== LOC100910540 (RNA methyltransferase), Rattus norvegicus [G3V656] ==

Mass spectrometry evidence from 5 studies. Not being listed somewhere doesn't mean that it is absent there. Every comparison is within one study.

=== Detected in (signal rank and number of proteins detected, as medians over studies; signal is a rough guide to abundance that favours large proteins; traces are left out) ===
- heart primordium  #2300 of 7200 (1 study)
- thymus  #2100 of 3800 (1 study)
- primitive heart tube  #3000 of 7100 (1 study)
- R28 cells  #2700 of 4200 (1 study)
- cardiomyocytes  #3400 of 5500 (1 study)

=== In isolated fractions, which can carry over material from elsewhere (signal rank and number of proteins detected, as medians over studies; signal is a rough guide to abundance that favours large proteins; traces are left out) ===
- L6 myoblasts, membranes  #1600 of 6200 (1 study)